Serine/threonine and tyrosine phosphorylation in human platelets activated via GPVI with CRP-XL under integrin blockade (1 to 266 of 1333)

Washed platelets from healthy adult donors were left resting or stimulated for five minutes with cross-linked collagen-related peptide (CRP-XL), which activates the collagen receptor GPVI and its associated FcRγ chain. Both states contained only eptifibatide (Integrilin), which blocks integrin αIIbβ3 and aggregation. Released ADP and thromboxane A2 were therefore free to add their own signalling. Phosphopeptides were enriched with titanium dioxide after a phosphotyrosine immunoprecipitation step and quantified with isobaric tags.

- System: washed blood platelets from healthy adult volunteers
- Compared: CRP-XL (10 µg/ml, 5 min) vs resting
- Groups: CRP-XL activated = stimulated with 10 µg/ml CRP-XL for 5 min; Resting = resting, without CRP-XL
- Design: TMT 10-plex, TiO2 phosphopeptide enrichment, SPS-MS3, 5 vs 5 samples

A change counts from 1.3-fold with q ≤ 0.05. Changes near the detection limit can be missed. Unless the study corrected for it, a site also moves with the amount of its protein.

Of 2510 phosphorylation sites compared, 734 were higher and 599 lower in “CRP-XL activated” than in “Resting”.

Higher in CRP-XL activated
gene name,site,accession,description,fold,replicates agreeing
PRKD2,S710,Q9BZL6,Serine/threonine-protein kinase D2,29×,2/2
DENND2C,S296,Q68D51,DENN domain-containing protein 2C,21×,2/2
LAT,Y220,O43561,Linker for activation of T-cells family member 1,20×,4/4
MAPK3,Y204,P27361,Mitogen-activated protein kinase 3,17×,5/5
FCER1G,Y58,P30273,High affinity immunoglobulin epsilon receptor subunit gamma,16×,5/5
STMN1,S16,P16949,Stathmin,16×,4/4
SYK,Y525,P43405,Tyrosine-protein kinase SYK,14×,5/5
ABI1,S222,Q8IZP0,Abl interactor 1,14×,4/4
KIF2A,T97,O00139,Kinesin-like protein KIF2A,13×,4/4
FLNA,S1533,P21333,Filamin-A,13×,5/5
TOR4A,S18,Q9NXH8,Torsin-4A,12×,3/3
TGFB1I1,S164,O43294,Transforming growth factor beta-1-induced transcript 1 protein,10×,5/5
FRMD4B,S389,Q9Y2L6,FERM domain-containing protein 4B,10×,5/5
DAPP1,Y139,Q9UN19,Dual adapter for phosphotyrosine and 3-phosphotyrosine and 3-phosphoinositide,10×,5/5
CTTN,S150,Q14247,Src substrate cortactin,9×,4/4
KTN1,S110,Q86UP2,Kinectin,9×,5/5
HDAC6,S16,Q9UBN7,Protein deacetylase HDAC6,8.9×,5/5
PLCG2,Y753,P16885,"1-phosphatidylinositol 4,5-bisphosphate phosphodiesterase gamma-2",8.9×,5/5
GRIPAP1,S655,Q4V328,GRIP1-associated protein 1,8.7×,5/5
SPAST,S92,Q9UBP0,Spastin,8.4×,2/2
DBNL,S269,Q9UJU6,Drebrin-like protein,8.3×,3/3
MYH9,S1916,P35579,Myosin-9,8.1×,5/5
MAP4K4,S845,O95819,Mitogen-activated protein kinase kinase kinase kinase 4,8.1×,5/5
DENND4A,S1015,Q7Z401,C-myc promoter-binding protein,8×,5/5
MAPK1,T185,P28482,Mitogen-activated protein kinase 1,8×,5/5
STON2,S746,Q8WXE9,Stonin-2,7.8×,4/4
FCER1G,Y65,P30273,High affinity immunoglobulin epsilon receptor subunit gamma,7.7×,5/5
DENND2C,S68,Q68D51,DENN domain-containing protein 2C,7.7×,4/4
DAAM1,S677,Q9Y4D1,Disheveled-associated activator of morphogenesis 1,7.5×,4/4
TAB2,S350,Q9NYJ8,TGF-beta-activated kinase 1 and MAP3K7-binding protein 2,7.4×,5/5
ARHGEF7,S703,Q14155,Rho guanine nucleotide exchange factor 7,7.3×,5/5
HOOK3,S707,Q86VS8,Protein Hook homolog 3,7.3×,5/5
GRB2,T159,P62993,Growth factor receptor-bound protein 2,7.3×,4/4
SPECC1,S131,Q5M775,Cytospin-B,7.3×,5/5
ARHGEF6,S649,Q15052,Rho guanine nucleotide exchange factor 6,7.2×,5/5
PROSER2,S212,Q86WR7,Proline and serine-rich protein 2,7.2×,5/5
RAB33A,S101,Q14088,Ras-related protein Rab-33A,7.2×,5/5
CEP131,S731,Q9UPN4,Centrosomal protein of 131 kDa,7.1×,5/5
ADD3,S423,Q9UEY8,Gamma-adducin,7.1×,5/5
PLEKHO2,S164,Q8TD55,Pleckstrin homology domain-containing family O member 2,7.1×,5/5
RASGRP2,S116,Q7LDG7,RAS guanyl-releasing protein 2,7×,5/5
PRKCD,S304,Q05655,Protein kinase C delta type,6.9×,5/5
INF2,S1026,Q27J81,Inverted formin-2,6.9×,5/5
PDE3A,S428,Q14432,"cGMP-inhibited 3',5'-cyclic phosphodiesterase 3A",6.8×,5/5
BANK1,S542,Q8NDB2,B-cell scaffold protein with ankyrin repeats,6.8×,5/5
CTTN,S432,Q14247,Src substrate cortactin,6.7×,5/5
SCYL2,S677,Q6P3W7,SCY1-like protein 2,6.7×,5/5
FCER1G,Y76,P30273,High affinity immunoglobulin epsilon receptor subunit gamma,6.6×,5/5
TLN1,T2009,Q9Y490,Talin-1,6.5×,5/5
WIPF1,S340,O43516,WAS/WASL-interacting protein family member 1,6.5×,5/5
KIF13B,S1379,Q9NQT8,Kinesin-like protein KIF13B,6.5×,5/5
VCP,S770,P55072,Transitional endoplasmic reticulum ATPase,6.4×,4/4
WASHC2A,S539,Q641Q2,WASH complex subunit 2A,6.2×,4/4
SPAG9,S203,O60271,C-Jun-amino-terminal kinase-interacting protein 4,6.1×,5/5
PKN1,S380,Q16512,Serine/threonine-protein kinase N1,6×,5/5
CMIP,S256,Q8IY22,C-Maf-inducing protein,6×,5/5
STIM1,S567,Q13586,Stromal interaction molecule 1,5.9×,5/5
ANKRD13A,S586,Q8IZ07,Ankyrin repeat domain-containing protein 13A,5.9×,5/5
ARHGAP45,S564,Q92619,Rho GTPase-activating protein 45,5.8×,5/5
MACF1,S1376,Q9UPN3,"Microtubule-actin cross-linking factor 1, isoforms 1/2/3/4/5",5.8×,5/5
GRIPAP1,S318,Q4V328,GRIP1-associated protein 1,5.7×,5/5
PAG1,S201,Q9NWQ8,Phosphoprotein associated with glycosphingolipid-enriched microdomains 1,5.5×,5/5
ZYX,S267,Q15942,Zyxin,5.5×,5/5
APBA2,S283,Q99767,Amyloid-beta A4 precursor protein-binding family A member 2,5.4×,5/5
TSC1,S487,Q92574,Hamartin,5.4×,4/4
RAB3GAP1,S537,Q15042,Rab3 GTPase-activating protein catalytic subunit,5.4×,5/5
LY6G6F,S270,Q5SQ64,Lymphocyte antigen 6 complex locus protein G6f,5.4×,5/5
PIK3R6,S334,Q5UE93,Phosphoinositide 3-kinase regulatory subunit 6,5.3×,3/3
PPIP5K2,T1219,O43314,Inositol hexakisphosphate and diphosphoinositol-pentakisphosphate kinase 2,5.3×,5/5
CAMSAP1,S629,Q5T5Y3,Calmodulin-regulated spectrin-associated protein 1,5.2×,5/5
HSPB1,S65,P04792,Heat shock protein beta-1,5.2×,5/5
METAP2,S45,P50579,Methionine aminopeptidase 2,5.1×,5/5
CLASP2,S1029,O75122,CLIP-associating protein 2,5×,5/5
SCAMP3,S32,O14828,Secretory carrier-associated membrane protein 3,5×,5/5
MAP1A,S1626,P78559,Microtubule-associated protein 1A,5×,5/5
RANBP1,S60,P43487,Ran-specific GTPase-activating protein,4.9×,5/5
PPP1R9B,S99,Q96SB3,Neurabin-2,4.9×,5/5
CLTC,S1229,Q00610,Clathrin heavy chain 1,4.9×,5/5
PPM1B,S386,O75688,Protein phosphatase 1B,4.8×,5/5
TLN1,S853,Q9Y490,Talin-1,4.7×,5/5
ATP8A1,S1102,Q9Y2Q0,Phospholipid-transporting ATPase IA,4.7×,5/5
SCAMP2,S311,O15127,Secretory carrier-associated membrane protein 2,4.7×,5/5
ITPR2,S1846,Q14571,"Inositol 1,4,5-trisphosphate-gated calcium channel ITPR2",4.7×,5/5
MARK2,S40,Q7KZI7,Serine/threonine-protein kinase MARK2,4.7×,5/5
WASHC2A,S544,Q641Q2,WASH complex subunit 2A,4.6×,5/5
NBEAL1,S2679,Q6ZS30,Neurobeachin-like protein 1,4.6×,5/5
INF2,T1054,Q27J81,Inverted formin-2,4.6×,5/5
STON2,S326,Q8WXE9,Stonin-2,4.5×,5/5
TJP2,S150,Q9UDY2,Tight junction protein 2,4.5×,5/5
DENND2C,S271,Q68D51,DENN domain-containing protein 2C,4.5×,5/5
CEP131,S114,Q9UPN4,Centrosomal protein of 131 kDa,4.5×,5/5
PRKCD,S302,Q05655,Protein kinase C delta type,4.5×,5/5
MICAL1,S818,Q8TDZ2,[F-actin]-monooxygenase MICAL1,4.5×,5/5
LSM1,S123,O15116,U6 snRNA-associated Sm-like protein LSm1,4.4×,5/5
ZZEF1,S1518,O43149,Zinc finger ZZ-type and EF-hand domain-containing protein 1,4.4×,5/5
DENND2C,T188,Q68D51,DENN domain-containing protein 2C,4.4×,5/5
ASAP1,T813,Q9ULH1,"Arf-GAP with SH3 domain, ANK repeat and PH domain-containing protein 1",4.4×,5/5
LGALSL,S22,Q3ZCW2,Galectin-related protein,4.4×,5/5
HUWE1,S1368,Q7Z6Z7,E3 ubiquitin-protein ligase HUWE1,4.4×,5/5
ITPKB,S615,P27987,Inositol-trisphosphate 3-kinase B,4.4×,4/4
PEAR1,S889,Q5VY43,Platelet endothelial aggregation receptor 1,4.4×,5/5
MINDY2,S558,Q8NBR6,Ubiquitin carboxyl-terminal hydrolase MINDY-2,4.4×,2/2
RINL,S218,Q6ZS11,Ras and Rab interactor-like protein,4.3×,4/4
STK4,S21,Q13043,Serine/threonine-protein kinase 4,4.3×,5/5
PECAM1,S729,P16284,Platelet endothelial cell adhesion molecule,4.3×,5/5
MAPRE2,S219,Q15555,Microtubule-associated protein RP/EB family member 2,4.3×,5/5
RPS6KA1,S380,Q15418,Ribosomal protein S6 kinase alpha-1,4.2×,5/5
PPP1R12A,Y911,O14974,Protein phosphatase 1 regulatory subunit 12A,4.2×,5/5
PURA,S182,Q00577,Transcriptional activator protein Pur-alpha,4.2×,5/5
PLXNB2,S1244,O15031,Plexin-B2,4.2×,5/5
CASKIN2,S471,Q8WXE0,Caskin-2,4.1×,5/5
OPTN,T525,Q96CV9,Optineurin,4.1×,5/5
STK4,S438,Q13043,Serine/threonine-protein kinase 4,4.1×,5/5
ARHGEF12,S337,Q9NZN5,Rho guanine nucleotide exchange factor 12,4.1×,4/4
LRRFIP1,S618,Q32MZ4,Leucine-rich repeat flightless-interacting protein 1,4.1×,5/5
OPTN,S526,Q96CV9,Optineurin,4.1×,5/5
MAP3K5,S1240,Q99683,Mitogen-activated protein kinase kinase kinase 5,4.1×,5/5
RABGAP1,S360,Q9Y3P9,Rab GTPase-activating protein 1,4.1×,5/5
FCER1G,T66,P30273,High affinity immunoglobulin epsilon receptor subunit gamma,4×,5/5
PTPN23,S1589,Q9H3S7,Tyrosine-protein phosphatase non-receptor type 23,4×,5/5
STK10,S444,O94804,Serine/threonine-protein kinase 10,4×,5/5
UBR4,S362,Q5T4S7,E3 ubiquitin-protein ligase UBR4,4×,5/5
COG1,T964,Q8WTW3,Conserved oligomeric Golgi complex subunit 1,3.9×,5/5
FHOD1,S510,Q9Y613,FH1/FH2 domain-containing protein 1,3.9×,5/5
DMTN,S90,Q08495,Dematin,3.9×,5/5
PLEKHF2,S226,Q9H8W4,Pleckstrin homology domain-containing family F member 2,3.8×,5/5
GOLGA3,S272,Q08378,Golgin subfamily A member 3,3.8×,5/5
PRKCD,Y313,Q05655,Protein kinase C delta type,3.8×,5/5
JMY,S946,Q8N9B5,Junction-mediating and -regulatory protein,3.8×,5/5
PLEC,S1721,Q15149,Plectin,3.8×,4/4
PTK2,S392,Q05397,Focal adhesion kinase 1,3.8×,4/4
HDAC5,S661,Q9UQL6,Histone deacetylase 5,3.8×,5/5
CDC42BPB,S1643,Q9Y5S2,Serine/threonine-protein kinase MRCK beta,3.7×,5/5

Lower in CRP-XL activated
symbol,site,accession,protein name,fold,replicates agreeing
FRMD4B,S639,Q9Y2L6,FERM domain-containing protein 4B,11×,5/5
DENND2C,S190,Q68D51,DENN domain-containing protein 2C,9.4×,3/3
KIF13B,S1410,Q9NQT8,Kinesin-like protein KIF13B,6.4×,5/5
DMTN,S92,Q08495,Dematin,6.4×,5/5
LASP1,T104,Q14847,LIM and SH3 domain protein 1,6.3×,2/2
DENND2C,S305,Q68D51,DENN domain-containing protein 2C,6×,5/5
SAMD14,S165,Q8IZD0,Sterile alpha motif domain-containing protein 14,5.6×,5/5
PROSER2,S166,Q86WR7,Proline and serine-rich protein 2,5.1×,5/5
DMTN,S18,Q08495,Dematin,4.8×,5/5
KSR1,S334,Q8IVT5,Kinase suppressor of Ras 1,4.7×,5/5
ERC1,S21,Q8IUD2,ELKS/Rab6-interacting/CAST family member 1,4.5×,5/5
PPFIA1,S763,Q13136,Liprin-alpha-1,4.4×,5/5
C2CD2L,S660,O14523,Phospholipid transfer protein C2CD2L,4.3×,5/5
MTMR10,S769,Q9NXD2,Myotubularin-related protein 10,4.1×,5/5
ADAM17,S791,P78536,Disintegrin and metalloproteinase domain-containing protein 17,4×,5/5
KIF13B,S1644,Q9NQT8,Kinesin-like protein KIF13B,4×,5/5
KNG1,S332,P01042,Kininogen-1,3.9×,5/5
PPP1R14A,S26,Q96A00,Protein phosphatase 1 regulatory subunit 14A,3.9×,5/5
EHBP1,S426,Q8NDI1,EH domain-binding protein 1,3.9×,5/5
DMTN,S16,Q08495,Dematin,3.7×,5/5
DIP2B,S203,Q9P265,Disco-interacting protein 2 homolog B,3.7×,5/5
ARHGAP4,S901,P98171,Rho GTPase-activating protein 4,3.7×,5/5
GAS2L1,S355,Q99501,GAS2-like protein 1,3.6×,5/5
OSTF1,S213,Q92882,Osteoclast-stimulating factor 1,3.5×,5/5
C2CD5,S295,Q86YS7,C2 domain-containing protein 5,3.3×,5/5
ABCC4,S668,O15439,ATP-binding cassette sub-family C member 4,3.3×,5/5
RALGAPA1,T737,Q6GYQ0,Ral GTPase-activating protein subunit alpha-1,3.1×,5/5
PPFIA1,S1174,Q13136,Liprin-alpha-1,3.1×,5/5
ARHGAP5,T1171,Q13017,Rho GTPase-activating protein 5,3.1×,5/5
TNIK,S680,Q9UKE5,TRAF2 and NCK-interacting protein kinase,3.1×,5/5
ARHGAP6,S330,O43182,Rho GTPase-activating protein 6,3×,5/5
PIKFYVE,S475,Q9Y2I7,1-phosphatidylinositol 3-phosphate 5-kinase,3×,2/2
PIP5K1B,S445,O14986,Phosphatidylinositol 4-phosphate 5-kinase type-1 beta,3×,3/3
ARFGEF1,S1569,Q9Y6D6,Brefeldin A-inhibited guanine nucleotide-exchange protein 1,3×,5/5
CTTN,Y421,Q14247,Src substrate cortactin,2.9×,5/5
PDE3A,S408,Q14432,"cGMP-inhibited 3',5'-cyclic phosphodiesterase 3A",2.9×,5/5
MAP1B,S1427,P46821,Microtubule-associated protein 1B,2.9×,5/5
IL17RA,S726,Q96F46,Interleukin-17 receptor A,2.9×,3/3
TNIK,S769,Q9UKE5,TRAF2 and NCK-interacting protein kinase,2.9×,5/5
PITPNM1,S373,O00562,Membrane-associated phosphatidylinositol transfer protein 1,2.9×,5/5
SLAIN2,S377,Q9P270,SLAIN motif-containing protein 2,2.8×,5/5
CAVIN2,S287,O95810,Caveolae-associated protein 2,2.8×,5/5
BIN2,S436,Q9UBW5,Bridging integrator 2,2.8×,5/5
SH3KBP1,S589,Q96B97,SH3 domain-containing kinase-binding protein 1,2.7×,5/5
ARPP19,S62,P56211,cAMP-regulated phosphoprotein 19,2.7×,5/5
SLC12A6,T1028,Q9UHW9,Solute carrier family 12 member 6,2.7×,5/5
MAP3K5,S986,Q99683,Mitogen-activated protein kinase kinase kinase 5,2.7×,5/5
SNX29P2,S191,Q8IUI4,Putative protein SNX29P2,2.7×,5/5
MTSS2,S612,Q765P7,Protein MTSS 2,2.7×,5/5
ARHGAP6,S329,O43182,Rho GTPase-activating protein 6,2.7×,5/5
ITSN2,S889,Q9NZM3,Intersectin-2,2.7×,5/5
DENND2C,T74,Q68D51,DENN domain-containing protein 2C,2.7×,5/5
NFATC2,T325,Q13469,"Nuclear factor of activated T-cells, cytoplasmic 2",2.6×,5/5
ARHGAP5,S1173,Q13017,Rho GTPase-activating protein 5,2.6×,5/5
ARHGEF2,T175,Q92974,Rho guanine nucleotide exchange factor 2,2.6×,5/5
ARHGEF2,S960,Q92974,Rho guanine nucleotide exchange factor 2,2.6×,5/5
FRMD4B,S774,Q9Y2L6,FERM domain-containing protein 4B,2.6×,5/5
MTDH,S568,Q86UE4,Protein LYRIC,2.6×,5/5
EIF5B,S113,O60841,Eukaryotic translation initiation factor 5B,2.5×,5/5
TEX2,S265,Q8IWB9,Testis-expressed protein 2,2.5×,5/5
ASAP1,S843,Q9ULH1,"Arf-GAP with SH3 domain, ANK repeat and PH domain-containing protein 1",2.5×,5/5
LRBA,S1787,P50851,Lipopolysaccharide-responsive and beige-like anchor protein,2.5×,5/5
ABLIM3,S493,O94929,Actin-binding LIM protein 3,2.5×,5/5
MCF2L,T974,O15068,Guanine nucleotide exchange factor DBS,2.5×,5/5
INF2,T1179,Q27J81,Inverted formin-2,2.5×,5/5
ITPKB,S269,P27987,Inositol-trisphosphate 3-kinase B,2.5×,5/5
PITPNM2,S400,Q9BZ72,Membrane-associated phosphatidylinositol transfer protein 2,2.5×,5/5
FRMD4B,T773,Q9Y2L6,FERM domain-containing protein 4B,2.4×,5/5
KSR1,T270,Q8IVT5,Kinase suppressor of Ras 1,2.4×,5/5
EIF4G3,S495,O43432,Eukaryotic translation initiation factor 4 gamma 3,2.4×,5/5
CTNND1,S252,O60716,Catenin delta-1,2.4×,5/5
DEF6,T595,Q9H4E7,Differentially expressed in FDCP 6 homolog,2.4×,5/5
LAT2,S135,Q9GZY6,Linker for activation of T-cells family member 2,2.4×,5/5
UBE4B,S84,O95155,Ubiquitin conjugation factor E4 B,2.4×,5/5
MCTP1,S168,Q6DN14,Multiple C2 and transmembrane domain-containing protein 1,2.4×,5/5
SAMD14,S117,Q8IZD0,Sterile alpha motif domain-containing protein 14,2.4×,5/5
ARHGAP1,S47,Q07960,Rho GTPase-activating protein 1,2.4×,5/5
ARHGAP6,T752,O43182,Rho GTPase-activating protein 6,2.4×,5/5
DOCK8,S904,Q8NF50,Dedicator of cytokinesis protein 8,2.4×,5/5
MYL12A,T134,P19105,Myosin regulatory light chain 12A,2.3×,5/5
FGA,S485,P02671,Fibrinogen alpha chain,2.3×,5/5
EXOC7,S250,Q9UPT5,Exocyst complex component 7,2.3×,5/5
TNIK,S707,Q9UKE5,TRAF2 and NCK-interacting protein kinase,2.3×,5/5
WDR13,S113,Q9H1Z4,WD repeat-containing protein 13,2.3×,5/5
ZYX,S259,Q15942,Zyxin,2.3×,5/5
ARHGAP45,S23,Q92619,Rho GTPase-activating protein 45,2.3×,5/5
ATXN2,T741,Q99700,Ataxin-2,2.3×,5/5
RB1CC1,S237,Q8TDY2,RB1-inducible coiled-coil protein 1,2.3×,5/5
OSBPL3,S303,Q9H4L5,Oxysterol-binding protein-related protein 3,2.3×,5/5
ARHGEF2,S174,Q92974,Rho guanine nucleotide exchange factor 2,2.2×,5/5
NF1,S2515,P21359,Neurofibromin,2.2×,5/5
PRRC2C,S2699,Q9Y520,Protein PRRC2C,2.2×,5/5
ARFGEF2,S1525,Q9Y6D5,Brefeldin A-inhibited guanine nucleotide-exchange protein 2,2.2×,4/5
LRRFIP2,S320,Q9Y608,Leucine-rich repeat flightless-interacting protein 2,2.2×,4/5
RASAL2,S803,Q9UJF2,Ras GTPase-activating protein nGAP,2.2×,5/5
STIM1,S575,Q13586,Stromal interaction molecule 1,2.2×,5/5
ARHGAP21,S1432,Q5T5U3,Rho GTPase-activating protein 21,2.2×,5/5
ZNF185,S455,O15231,Zinc finger protein 185,2.2×,5/5
KLC4,S565,Q9NSK0,Kinesin light chain 4,2.2×,5/5
ZNF185,S446,O15231,Zinc finger protein 185,2.2×,5/5
CEP170,S1165,Q5SW79,Centrosomal protein of 170 kDa,2.2×,5/5
OPTN,S177,Q96CV9,Optineurin,2.2×,5/5
GRIPAP1,S664,Q4V328,GRIP1-associated protein 1,2.2×,5/5
MTMR12,S601,Q9C0I1,Myotubularin-related protein 12,2.2×,5/5
WBP1L,S167,Q9NX94,WW domain binding protein 1-like,2.2×,4/4
MINK1,S732,Q8N4C8,Misshapen-like kinase 1,2.1×,5/5
SAMD14,S153,Q8IZD0,Sterile alpha motif domain-containing protein 14,2.1×,5/5
BZW2,S412,Q9Y6E2,eIF5-mimic protein 1,2.1×,4/4
PEAR1,S983,Q5VY43,Platelet endothelial aggregation receptor 1,2.1×,5/5
PTPN12,S571,Q05209,Tyrosine-protein phosphatase non-receptor type 12,2.1×,5/5
DNAJC6,S570,O75061,Auxilin,2.1×,5/5
ZFPM1,S901,Q8IX07,Zinc finger protein ZFPM1,2.1×,5/5
ARHGAP18,S69,Q8N392,Rho GTPase-activating protein 18,2.1×,5/5
TSC2,S1799,P49815,Tuberin,2.1×,4/4
GOLGB1,S3010,Q14789,Golgin subfamily B member 1,2.1×,5/5
INF2,S1147,Q27J81,Inverted formin-2,2.1×,5/5
DBN1,T331,Q16643,Drebrin,2.1×,5/5
TBC1D10B,S132,Q4KMP7,TBC1 domain family member 10B,2.1×,5/5
OXR1,S14,Q8N573,Oxidation resistance protein 1,2.1×,5/5
LAT,S84,O43561,Linker for activation of T-cells family member 1,2.1×,5/5
TSC22D4,T229,Q9Y3Q8,TSC22 domain family protein 4,2.1×,5/5
BABAM1,S44,Q9NWV8,BRISC and BRCA1-A complex member 1,2×,5/5
MTMR2,S630,Q13614,"Phosphatidylinositol-3,5-bisphosphate 3-phosphatase MTMR2",2×,5/5
RPS6KA1,T225,Q15418,Ribosomal protein S6 kinase alpha-1,2×,5/5
REPS1,S170,Q96D71,RalBP1-associated Eps domain-containing protein 1,2×,3/3
GRK6,S484,P43250,G protein-coupled receptor kinase 6,2×,2/2
WDR44,S162,Q5JSH3,WD repeat-containing protein 44,2×,5/5
EDC4,S875,Q6P2E9,Enhancer of mRNA-decapping protein 4,2×,5/5
GP1BB,S191,P13224,Platelet glycoprotein Ib beta chain,2×,5/5
MAP3K7,T444,O43318,Mitogen-activated protein kinase kinase kinase 7,2×,5/5
RPTOR,S859,Q8N122,Regulatory-associated protein of mTOR,2×,5/5
C1orf198,S171,Q9H425,Uncharacterized protein C1orf198,2×,5/5
LARP1,S90,Q6PKG0,La-related protein 1,2×,5/5

Rising sites include the FcRγ ITAM tyrosine Y65 and the nearby Y58, SYK Y525, LAT Y220 and PLCG2 Y753. Also rising are the activation loops of ERK1 (MAPK3 Y204) and ERK2 (MAPK1 T185) and the PKD2 site S710. Dematin, KSR1 S334, LASP1 T104 and two DENND2C serines show lower phosphorylation. Some rows are different sites on the same protein moving in opposite directions, as for DENND2C and FRMD4B.